## RPS6KB2, Ribosomal protein S6 kinase beta-2 in Homo sapiens

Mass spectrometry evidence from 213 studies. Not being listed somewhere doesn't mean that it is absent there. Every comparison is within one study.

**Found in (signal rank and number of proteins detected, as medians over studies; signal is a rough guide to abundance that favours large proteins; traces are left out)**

• MFM223 and MDA-MB-231 cells; rank 1500 of 6900 (1 study)
• H441 cells; rank 2200 of 7700 (2 studies, 2000 to 2300)
• NCI-H1975 cells; rank 2300 of 7900 (1 study)
• bone marrow plasma cells; rank 2000 of 5900 (1 study)
• skeletal muscle; rank 1900 of 5100 (1 study)
• blood; rank 1500 of 3400 (1 study)
• stratum corneum; rank 1600 of 3500 (1 study)
• prostate tumor orthograft (Homo sapiens with Mus musculus); rank 1600 of 3100 (1 study)
• HEK293A cells; rank 2200 of 4400 (1 study)
• parietal cortex; rank 2000 of 3700 (1 study)
• MCF10A cells; rank 3000 of 8300 (2 studies, 1600 to 4400)
• skin organoid epidermis; rank 2800 of 7100 (1 study)
• OPM-2 cells; rank 3000 of 8100 (1 study)
• SCaBER cells; rank 2500 of 5400 (1 study)
• SNU-387 cells; rank 2800 of 6300 (2 studies, 2200 to 3300)
• MEG-01 cells; rank 3000 of 7300 (2 studies, 2800 to 3300)
• lymphoma cell lines; rank 3400 of 9100 (1 study)
• LPS141 cells; rank 3000 of 6600 (1 study)
• NCI-H660 cells; rank 3600 of 9500 (1 study)
• MM.1S cells; rank 3100 of 7000 (3 studies, 3000 to 5000)
• adrenal gland; rank 2200 of 3600 (1 study)
• RPMI-8226 cells; rank 3000 of 6200 (2 studies, 2500 to 3400)
• HEK293T cells; rank 3300 of 7600 (10 studies, middle half 3100 to 4500)
• epidermis of skin equivalent; rank 2300 of 3700 (1 study)
• U-87 MG cells; rank 3500 of 7900 (2 studies, 3200 to 3700)
• K562 cells; rank 3200 of 6900 (13 studies, middle half 3100 to 3600)
• prostate cancer cells; rank 3900 of 9600 (1 study)
• MCF7 cells; rank 3400 of 7500 (10 studies, middle half 3200 to 3700)
• LP-1 cells; rank 3600 of 8100 (1 study)
• NCI-H2030 cells; rank 3100 of 6200 (1 study)
• LNCaP cells; rank 3300 of 6600 (3 studies, 3200 to 4100)
• QBI-293 cells; rank 3400 of 7000 (1 study)
• PC-3 cells; rank 3600 of 7500 (3 studies, 3500 to 4000)
• Huh7 cells; rank 3900 of 9000 (4 studies, 3600 to 5100)
• BT-474 cells; rank 3700 of 8000 (2 studies, 3200 to 4200)
• colorectal tumor; rank 3700 of 8000 (2 studies, 3200 to 4300)
• HL-60 cells; rank 3200 of 5600 (2 studies, 2800 to 3500)
• Caco-2 cells; rank 2800 of 4200 (1 study)
• SW1463 cells; rank 4000 of 8600 (1 study)
• HepG2 cells; rank 3900 of 8200 (7 studies, 3200 to 4500)
• MV4-11 cells; rank 3900 of 8100 (2 studies, 3600 to 4100)
• VL-17A cells; rank 3400 of 6100 (1 study)
• JeKo-1 cells; rank 3200 of 5500 (1 study)
• T cells; rank 2900 of 4400 (1 study)
• KM12C cells; rank 3600 of 6800 (1 study)
• MDA-MB-468 cells; rank 4100 of 8800 (2 studies, 4000 to 4300)
• HMy2.C1R cells; rank 4000 of 7700 (1 study)
• CD8+ CAR-T cells; rank 3600 of 6400 (1 study)
• KM12 cells; rank 3700 of 6700 (1 study)
• RKO cells; rank 3900 of 7400 (1 study)
• U2OS cells; rank 4400 of 9300 (2 studies, 3500 to 5300)
• cultured cancer cells; rank 4200 of 8300 (1 study)
• LS1034 cells; rank 4100 of 7900 (1 study)
• iPSC-derived microglia; rank 3800 of 6700 (2 studies, 3600 to 4000)
• A375 cells; rank 3600 of 6100 (2 studies, 2800 to 4500)
• kidney; rank 3800 of 6400 (1 study)
• SK-MEL-147 cells; rank 4200 of 8000 (1 study)
• HEK293 cells; rank 4200 of 7700 (13 studies, middle half 3400 to 4800)
• NCI-H1568 cells; rank 4000 of 7200 (1 study)
• pancreatic cancer cells; rank 4000 of 7000 (2 studies, 3200 to 4800)
• HaCaT cells; rank 4500 of 9000 (2 studies)
• iPSC-derived cardiomyocytes; rank 4500 of 8600 (2 studies, 3200 to 5700)
• RC-K8 cells; rank 4300 of 7800 (1 study)
• CD4+ T cells; rank 4300 of 7700 (2 studies, 3300 to 5200)
• LS180 cells; rank 5100 of 11000 (1 study)
• EGI-1 cells; rank 3700 of 5800 (1 study)
• HCT116 cells; rank 4600 of 8700 (3 studies, 4200 to 5300)
• Huh7 cells (Homo sapiens with MERS coronavirus); rank 4100 of 6900 (1 study)
• A549 cells; rank 4400 of 7700 (10 studies, middle half 4200 to 5400)
• 22Rv1 cells; rank 3800 of 6000 (3 studies, 3200 to 4000)
• MIA PaCa-2 cells; rank 4600 of 8600 (1 study)
• HAP1 cells; rank 4200 of 7100 (5 studies, 3400 to 4800)
• H1299 cells; rank 4300 of 7500 (2 studies, 3900 to 4700)
• HT-29 cells; rank 4800 of 9100 (3 studies, 2600 to 5200)
• SW620 cells; rank 4100 of 6700 (2 studies, 3900 to 4300)
• COR-L24 cells; rank 4600 of 8500 (1 study)
• PANC-1 cells; rank 4400 of 7800 (1 study)
• microglia; rank 4300 of 7200 (1 study)
• OECM-1 cells; rank 4100 of 6700 (1 study)
• H460 cells; rank 4100 of 6500 (1 study)
• iPSC-derived endothelial cells; rank 4200 of 6700 (1 study)
• GAMG cells; rank 4400 of 7400 (1 study)
• GP2d cells; rank 4000 of 6200 (1 study)
• KM12SM cells; rank 4200 of 6700 (1 study)
• melanoma cells; rank 4500 of 7400 (1 study)
• Ramos cells; rank 4300 of 6800 (1 study)
• Flp-In T-REx 293 cells; rank 4700 of 8300 (1 study)
• SH-SY5Y cells; rank 4800 of 8400 (3 studies, 4400 to 5100)
• TT cells; rank 4700 of 8100 (1 study)
• T47D cells; rank 4000 of 5900 (1 study)
• U937 cells; rank 4500 of 7300 (1 study)
• foreskin fibroblasts; rank 5000 of 9000 (1 study)
• VCaP cells; rank 4200 of 6300 (2 studies, 3600 to 4800)
• OVCAR-8 cells; rank 4300 of 6300 (2 studies, 4200 to 4300)
• peripheral blood mononuclear cells; rank 4400 of 6600 (1 study)
• K029A cells; rank 4400 of 6600 (1 study)
• A431 cells; rank 4800 of 7900 (1 study)
• induced pluripotent stem cells; rank 4800 of 7900 (6 studies, 4300 to 6000)
• enteroids; rank 4300 of 6300 (1 study)
• lung; rank 4800 of 7800 (2 studies, 2800 to 6700)
• DLD-1 cells; rank 5200 of 9300 (2 studies, 4800 to 5700)
• Merkel cell carcinoma xenograft tumor (Homo sapiens with Mus musculus); rank 5600 of 11000 (1 study)
• HMC3 cells; rank 4900 of 8200 (1 study)
• lentoid bodies; rank 5100 of 8700 (1 study)
• Hep3B2.1-7 cells; rank 4400 of 6600 (1 study)
• skin tumor; rank 4400 of 6500 (1 study)
• cardiac organoids; rank 4400 of 6600 (1 study)
• NALM-6 cells; rank 4900 of 8100 (1 study)
• HEK293 Flp-In cells; rank 5100 of 8400 (1 study)
• jejunal mucosa; rank 4400 of 6400 (1 study)
• renal proximal tubular epithelial cells (Homo sapiens with BK polyomavirus); rank 4400 of 6400 (1 study)
• Jurkat cells; rank 4900 of 7700 (5 studies, 4400 to 5600)
• T-REx-293 cells; rank 5200 of 8900 (1 study)
• SU.86.86 cells; rank 5000 of 7900 (1 study)
• hESC-derived organoids; rank 4800 of 7200 (1 study)
• BE(2)-C cells; rank 4900 of 7400 (1 study)
• BLM cells; rank 5000 of 7700 (1 study)
• cancer cell lines; rank 4900 of 7300 (1 study)
• trophectoderm-like cells; rank 5300 of 8600 (1 study)
• ovarian tumor; rank 5200 of 8100 (2 studies, 5000 to 5500)
• gastric cancer cell lines; rank 5000 of 7500 (1 study)
• MDA-MB-231 cells; rank 5600 of 9400 (3 studies, 5600 to 5900)
• mesenchymal stem cells; rank 5000 of 7500 (1 study)
• lung adenocarcinoma cells; rank 4900 of 7100 (2 studies, 3900 to 5900)
• OCI-Ly1 cells; rank 5300 of 7900 (1 study)
• PSN1 cells; rank 5600 of 8900 (1 study)
• embryoid bodies; rank 5900 of 9500 (1 study)
• KBM-7 cells; rank 5300 of 7500 (1 study)
• D283 Med cells; rank 6000 of 9600 (1 study)
• embryonic stem cells; rank 5900 of 9000 (1 study)
• aortic endothelial cells; rank 5800 of 8600 (1 study)
• brain endothelial cells; rank 5800 of 8500 (1 study)
• lung endothelial cells; rank 5900 of 8500 (1 study)
• NCI-H929 cells; rank 5900 of 8500 (1 study)
• head and neck squamous cell carcinoma tumor; rank 6200 of 9200 (1 study)
• 1321N1 cells; rank 6900 of 11000 (1 study)
• SK-MEL-28 cells; rank 7000 of 11000 (1 study)

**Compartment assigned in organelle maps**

• nucleus; U2OS cells, Flp-In 293 cells
• cytosol, including cytoskeleton; HCC827 cells, NCI-H322 cells

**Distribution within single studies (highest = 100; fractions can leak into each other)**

• HCC1419 cells 100, MCF7 cells 77, T47D cells 75, HCC1143 cells 72, down to BT-20 cells 43
• foreskin fibroblasts 100, embryoid bodies 83, embryonic stem cells 57
• BE-13 cells 100, COG-LL-332h cells 84, ALL-PO cells 78, P12-ICHIKAWA cells 76, down to MHH-CALL-2 cells 37
• SNU-387 cells 100, Hep3B cells 54, Huh7 cells 37, HepG2 cells 26, down to PH5CH hepatocytes 9
• NCI-H1975 cells 100, K562 cells 65, MCF7 cells 40, LPS141 cells 33, down to SK-MEL-2 cells 8
• SNU-387 cells 100, Hep3B cells 54, Huh7 cells 38, HepG2 cells 26, down to PH5CH cells 9

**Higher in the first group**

• DZNep vs vehicle, mock-infected — human A549-ACE2 cells — quantified only in mock DZNep (n=4)
• DZNep vs vehicle, SARS-CoV infected — human A549-ACE2 cells — quantified only in SARS-CoV DZNep (n=4)
• Torin vs DMSO — cultured human cells (FamC set) — 1.3x (n=4)
• embryoid body differentiation vs undifferentiated stem cells — embryoid bodies differentiated from human H9 embryonic stem cells vs human H9 embryonic stem cells — 1.3x (n=3)
• embryoid body differentiation vs undifferentiated stem cells — embryoid bodies differentiated from human HS980 embryonic stem cells vs human HS980 embryonic stem cells — 1.4x (n=3)
• MERS-CoV infection (24 h) vs mock — human Huh7 hepatoma cells — 3.5x (n=3)
• day 2 vs day 0 of neuronal differentiation — H9 human embryonic stem cells differentiating into induced neurons by NGN2 induction — 1.3x (n=2)
• day 4 vs day 0 of neuronal differentiation — H9 human embryonic stem cells differentiating into induced neurons by NGN2 induction — 1.5x (n=2)
• iPSC 201B7 vs parental dermal fibroblasts — human induced pluripotent stem cells 201B7 vs human dermal fibroblasts HDF1388 in culture — 3.3x (n=3)
• ONECUT2 induction with doxycycline vs uninduced — human NCI-H510 small cell lung cancer cells with doxycycline-inducible ONECUT2 — 1.6x (n=4)
• PC3 prostate cancer cells vs benign RWPE-1 cells, both in MEM — human PC3 prostate cancer cells vs human RWPE-1 benign prostate epithelial cells — 1.6x (n=3)
• SW620 vs SW480 cells — human SW620 colorectal adenocarcinoma cells vs human SW480 colorectal adenocarcinoma cells — 1.3x (n=3)
• reconditioning with whole blood vs decellularized — tissue-engineered human veins — 2.5x (n=15)

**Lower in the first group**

• PeS-9 (4 µM, 4 h) vs DMSO vehicle — human 22Rv1 prostate cancer cells — 2x (n=3)
• gemcitabine (20 nM, 24 h) vs untreated — human A375 melanoma cells — 1.5x (n=3)
• influenza A virus infection (18 h) vs mock — human A549 cells — 1.5x (n=3)
• osteogenic induction for 14 days vs growth medium (day 0), control shRNA cells — human ASC/TERT1 adipose-derived mesenchymal stem cells carrying a control shRNA vector — 1.9x (n=3)
• FBL knockdown vs scrambled control, 96 h — cultured human cells — 1.3x (n=3)
• CB093 (24 h) vs DMSO — human HCT-116 colon cancer cells — 1.6x (n=4)
• HBO1 overexpression vs empty vector — human HEK293T cells — quantified only in vector control (n=3)
• chronic heat stress 39 °C for 1 day vs 37 °C, wild type — human HEK293T cells — 3.7x (n=3)
• chronic heat stress 39 °C for 4 days vs 37 °C, wild type — human HEK293T cells — 3.4x (n=3)
• chronic heat stress 39 °C for 4 days vs 37 °C, Hsp90α knockout — human HEK293T cells — 1.7x (n=3)
• Torin2 (24 h) vs DMSO — human HMC3 microglial cells — 1.8x (n=3)
• DMAG-17 (3 days) vs untreated — proliferative early-passage human IMR90 lung fibroblasts — 4.3x (n=3)
• day 12 vs day 0 of neuronal differentiation — H9 human embryonic stem cells differentiating into induced neurons by NGN2 induction — 1.5x (n=2)
• day 17 of differentiation vs day 0 iPSCs — human Ff-I01 iPSCs differentiated into hepatocyte-like cells in 2D culture — 2.5x (n=2)
• STARD7 shRNA knockdown vs control shRNA — human MCF7 breast cancer cells — 4.2x (n=3)
• palbociclib (7 days) vs DMSO, in serum-containing medium — human MDA-MB-231 breast cancer cells — 1.3x (n=2)
• E14 (1 µM, 18 h) vs DMSO — human MM.1S multiple myeloma cells — 1.6x (n=4)
• day 8 vs day 0 of neuronal induction, 2D culture — human ReNcell neural stem cells differentiated into neurons — 1.5x (n=2)
• day 18 vs day 0 of neuronal induction, 2D culture — human ReNcell neural stem cells differentiated into neurons — 2.2x (n=2)

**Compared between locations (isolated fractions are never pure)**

• nucleus vs cytosol, resting cells — Homo sapiens CD4+ T cells — 1.7x lower (n=3)
• foreskin fibroblasts vs H9 embryonic stem cells — Homo sapiens — 1.7x higher (n=3)
• foreskin fibroblasts vs HS980 embryonic stem cells — Homo sapiens — 1.8x higher (n=3)
• HepG2 cells vs PH5CH hepatocytes — Homo sapiens — 2.8x higher (n=3)

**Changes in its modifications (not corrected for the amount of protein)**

• S416 phosphorylation (Q9UBS0): 10% serum (10 min) vs untreated — human cardiac myocytes (HCM) in culture — 20x higher (n=4)
• S417 phosphorylation (Q9UBS0): 10% serum (10 min) vs untreated — human cardiac myocytes (HCM) in culture — 20x higher (n=4)
• S417 phosphorylation (Q9UBS0): MRTX1257 (24 h) vs DMSO — human NCI-H358 lung cancer cells — 1.7x lower (n=4)
• S417 phosphorylation (Q9UBS0): MRTX1257 (24 h) vs DMSO — human MIA PaCa-2 pancreatic cancer cells — 1.5x lower (n=4)
• S417 phosphorylation (Q9UBS0): 8 days vs 0 min of differentiation — human pluripotent stem cells differentiating into cerebral organoids — 1.8x lower (n=4)
• S423 phosphorylation (Q9UBS0): MRTX1257 (24 h) vs DMSO — human NCI-H358 lung cancer cells — 2x lower (n=4)
• S423 phosphorylation (Q9UBS0): MRTX1257 (24 h) vs DMSO — human MIA PaCa-2 pancreatic cancer cells — 2x lower (n=4)
• S423 phosphorylation (Q9UBS0): cisplatin for 24 h vs untreated, V5 control cells — human OVCAR5 ovarian cancer cells — 2.2x lower (n=4)
• S423 phosphorylation (Q9UBS0): cisplatin for 24 h vs untreated, V5-CT45 cells — human OVCAR5 ovarian cancer cells — 2.9x lower (n=4)
• S468 phosphorylation (Q9UBS0): 10% serum (10 min) vs untreated — human BT-474 cells — 1.9x lower (n=4)